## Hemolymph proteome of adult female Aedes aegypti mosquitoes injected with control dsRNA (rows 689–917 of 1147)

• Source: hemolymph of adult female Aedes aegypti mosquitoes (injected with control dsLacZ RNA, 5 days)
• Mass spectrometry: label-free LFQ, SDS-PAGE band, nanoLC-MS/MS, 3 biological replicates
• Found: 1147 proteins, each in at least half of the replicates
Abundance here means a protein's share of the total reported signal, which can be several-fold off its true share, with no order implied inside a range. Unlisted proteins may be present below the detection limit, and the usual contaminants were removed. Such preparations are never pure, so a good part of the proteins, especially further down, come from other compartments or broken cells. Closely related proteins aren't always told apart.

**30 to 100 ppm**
gene,description
AAEL000029,"dopachrome-conversion enzyme (DCE), putative"
AAEL000252,unspecified product
AAEL000483,exostosin-2
AAEL000762,leucine-rich immune protein (Coil-less)
AAEL000834,dimethylaniline monooxygenase
AAEL000951,elongation factor 1-beta2
AAEL001102,adenosine kinase
AAEL001134,"Probable methylmalonate-semialdehyde/malonate-semialdehyde dehydrogenase [acylating], mitochondrial"
AAEL001218,alanyl-tRNA synthetase
AAEL001295,unspecified product
AAEL001360,Coronin
AAEL001421,high density lipoprotien binding protein / vigilin
AAEL001485,unspecified product
AAEL001607,galactose-1-phosphate uridylyltransferase
AAEL001649,leucine aminopeptidase
AAEL001887,"glutamine synthetase 1, 2 (glutamate-amonia ligase) (gs)"
AAEL001916,eukaryotic translation initiation factor 4e
AAEL001937,selenium-binding protein
AAEL002077,UV excision repair protein rad23
AAEL002160,GTP-binding protein
AAEL002178,unspecified product
AAEL002399,Aspartate aminotransferase
AAEL002504,"ATP synthase delta chain, mitochondrial"
AAEL002539,fimbrin/plastin
AAEL002693,venom allergen
AAEL002731,Serine Protease Inhibitor (serpin) homologue - unlikely to be inhibitory.
AAEL002781,galactokinase
AAEL002861,unspecified product
AAEL002870,dipeptidyl peptidase iii
AAEL002898,unspecified product
AAEL003060,female-specific chymotrypsin
AAEL003154,aldo-keto reductase
AAEL003415,lamin
AAEL003425,unspecified product
AAEL003428,unspecified product
AAEL003581,amidophosphoribosyltransferase
AAEL003628,Clip-Domain Serine Protease family B.
AAEL003742,glucosylceramidase
AAEL003993,"cyclohex-1-ene-1-carboxyl-CoA hydratase, putative"
AAEL004086,aldo-keto reductase
AAEL004118,aldo-keto reductase
AAEL004141,phosphatidylinositol transfer protein/retinal degeneration b protein
AAEL004209,"opioid-binding protein/cell adhesion molecule, putative"
AAEL004338,pyruvate dehydrogenase
AAEL004457,cytochrome c
AAEL004873,unspecified product
AAEL004902,"ras-related protein Rab-2A, putative"
AAEL004958,unspecified product
AAEL005097,"cold induced protein (BnC24A), putative"
AAEL005165,chaperone protein DNAj
AAEL005187,laminin gamma 1 chain
AAEL005220,60S ribosomal protein L30
AAEL005407,annexin x
AAEL005593,unspecified product
AAEL005645,unspecified product
AAEL005666,matrix metalloproteinase
AAEL005722,60S ribosomal protein L7a
AAEL005728,unspecified product
AAEL005787,"serine protease, putative"
AAEL005901,Small ribosomal subunit protein eS1
AAEL006061,26S proteasome alpha 2 subunit
AAEL006171,n-myc downstream regulated
AAEL006351,unspecified product
AAEL006355,Class C Scavenger Receptor (Sushi/SCR/CCP MAM and Somatomedin B domains).
AAEL006684,Putative oxidoreductase GLYR1 homolog (EC 1.-.-.-)(Glyoxylate reductase 1 homolog)(Nuclear protein NP60 homolog)
AAEL006721,2-oxoglutarate dehydrogenase
AAEL006860,40S ribosomal protein S28
AAEL006920,leucine-rich immune protein (Coil-less)
AAEL006969,unspecified product
AAEL006977,serine/threonine protein phosphatase 2a regulatory subunit a
AAEL007173,unspecified product
AAEL007226,nidogen
AAEL007356,unspecified product
AAEL007593,Clip-Domain Serine Protease family C.
AAEL007619,Toll-like receptor
AAEL007650,Chaperonin
AAEL007702,chaperonin
AAEL007715,60S ribosomal protein L21
AAEL007777,vacuolar ATP synthase subunit S1
AAEL007818,Trypsin 3A1
AAEL007845,
AAEL007962,glutathione transferase
AAEL008066,"trkB protein, putative"
AAEL008103,40S ribosomal protein S8
AAEL008473,"cysteine-rich venom protein, putative"
AAEL008542,kinesin heavy chain subunit
AAEL008773,"laminin A chain, putative"
AAEL009041,arp2/3 complex 20 kd subunit
AAEL009080,"importin 7,"
AAEL009167,"bone morphogenetic protein 5/7, bmp5/7"
AAEL009178,Gram-Negative Binding Protein (GNBP) or Beta-1 3-Glucan Binding Protein (BGBP).
AAEL009320,chaperonin
AAEL010063,chaperonin
AAEL010065,protein disulfide-isomerase A6 precursor
AAEL010073,metalloendopeptidase
AAEL010087,26S proteasome alpha 3 subunit
AAEL010168,40S ribosomal protein S2
AAEL010196,trypsin
AAEL010318,Polyadenylate-binding protein
AAEL010330,Succinate dehydrogenase
AAEL010403,past-1
AAEL010437,Heparan n-sulfatase
AAEL010469,MACPF domain-containing protein
AAEL010585,spermatogenesis associated factor
AAEL011447,60S ribosomal protein L14
AAEL011455,C-Type Lectin (CTLMA12) - mannose binding
AAEL011496,chitinase
AAEL011536,phosphoglucomutase
AAEL011551,unspecified product
AAEL011566,cell adhesion molecule
AAEL011711,nascent polypeptide associated complex alpha subunit (nac alpha)
AAEL011742,eukaryotic peptide chain release factor subunit
AAEL011949,transferrin
AAEL012312,proliferation-associated 2g4 (pa2g4/ebp1)
AAEL013052,ubiquitin carboxyl-terminal hydrolase isozyme L3
AAEL013068,protein phsophatase-2a
AAEL013071,ribophorin
AAEL013074,adenylyl cyclase-associated protein
AAEL013075,unspecified product
AAEL013132,"6-phosphofructo-2-kinase/fructose-2,6-bisphosphatase short form"
AAEL013139,
AAEL013528,thioredoxin peroxidase
AAEL013662,anterior fat body protein
AAEL013739,electron transport oxidoreductase
AAEL013845,"endoplasmic reticulum resident protein (ERp44), putative"
AAEL014038,"NIF3-like protein 1, putative"
AAEL014138,Serine Protease Inhibitor (serpin) likely cleavage at S/L.
AAEL014350,unspecified product
AAEL014526,"sideroflexin 1,2,3"
AAEL014600,4-hydroxyphenylpyruvate dioxygenase
AAEL014768,glutamate synthase
AAEL015007,Proteasome subunit alpha type
AAEL015038,palmitoyl-protein thioesterase
AAEL015051,glycoside hydrolases
AAEL015100,calnexin
AAEL017116,unspecified product
AAEL017460,Angiotensin-converting enzyme
AAEL018333,unspecified product
AAEL019694,unspecified product
AAEL019717,Mitochondrial phosphate carrier protein
AAEL019780,unspecified product
AAEL019938,copper-zinc (Cu-Zn) superoxide dismutase
AAEL020382,Acetyl-coenzyme A synthetase
AAEL021795,unspecified product
AAEL022104,Ribosomal protein L3
AAEL022261,unspecified product
AAEL023188,unspecified product
AAEL023471,unspecified product
AAEL023657,unspecified product
AAEL023956,unspecified product
AAEL023983,40S ribosomal protein S4
AAEL024497,unspecified product
AAEL024696,unspecified product
AAEL024999,unspecified product
AAEL025321,unspecified product
AAEL025334,unspecified product
AAEL025553,unspecified product
AAEL025658,unspecified product
AAEL025697,unspecified product
AAEL025802,unspecified product
AAEL025888,unspecified product
AAEL026057,unspecified product
AAEL026069,unspecified product
AAEL027336,unspecified product
AAEL027443,unspecified product
AAEL027611,unspecified product
AAEL027949,unspecified product
AAEL028198,Carboxylic ester hydrolase
AAEL028229,unspecified product
RpL17,Large ribosomal subunit protein uL22
RpL18,Large ribosomal subunit protein eL18
RpL31,Large ribosomal subunit protein eL31
RpS14,Small ribosomal subunit protein uS11
RpS16,Small ribosomal subunit protein uS9
RpS6,Small ribosomal subunit protein eS6
Tctp,Translationally-controlled tumor protein homolog

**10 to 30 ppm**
gene,description
AAEL000270,"26S proteasome regulatory subunit 7, psd7"
AAEL000944,unspecified product
AAEL001206,threonyl-tRNA synthetase
AAEL001212,"phosphoinositide-binding protein, putative"
AAEL001715,chaperonin
AAEL002124,Clip-Domain Serine Protease family D
AAEL002331,Mannose-6-phosphate isomerase
AAEL002372,40S ribosomal protein S11
AAEL002401,proteasome subunit beta type
AAEL002481,unspecified product
AAEL002924,unspecified product
AAEL003402,sphingomyelin phosphodiesterase
AAEL003503,ras-related protein Rab-7
AAEL003758,sorting nexin
AAEL004313,fk506-binding protein
AAEL004469,"adaptin, alpha/gamma/epsilon"
AAEL004984,cullin-associated NEDD8-dissociated protein 1
AAEL005567,nucleosome assembly protein
AAEL006820,lipid storage droplets surface binding protein 2 (lsd2)
AAEL006872,calponin/transgelin
AAEL006946,chaperonin
AAEL006958,Cell adhesion molecule
AAEL007038,prolyl 4-hydroxylase alpha subunit 1
AAEL007049,proteasome subunit beta type
AAEL007184,vacuolar ATP synthase subunit g
AAEL007633,dihydropyrimidinase
AAEL008174,unspecified product
AAEL009569,"apolipoprotein D, putative"
AAEL009700,beta lactamase domain
AAEL010012,GTP-binding protein sar1
AAEL010269,venom allergen
AAEL010270,unspecified product
AAEL010698,importin beta-4
AAEL010798,ubiquitin-conjugating enzyme E2 g
AAEL011129,alcohol dehydrogenase
AAEL011468,"protein kinase C inhibitor, putative"
AAEL011627,ribose-5-phosphate isomerase
AAEL011656,40S ribosomal protein S15
AAEL012310,actin
AAEL012746,chaperonin
AAEL014932,Transcription factor BTF3
AAEL017177,unspecified product
AAEL017368,unspecified product
AAEL017516,unspecified product
AAEL019514,unspecified product
AAEL019568,unspecified product
AAEL021179,unspecified product
AAEL022757,unspecified product
AAEL023148,unspecified product
AAEL023187,unspecified product
AAEL026008,unspecified product
KAT,Kynurenine aminotransferase
RpL23-A,Large ribosomal subunit protein uL14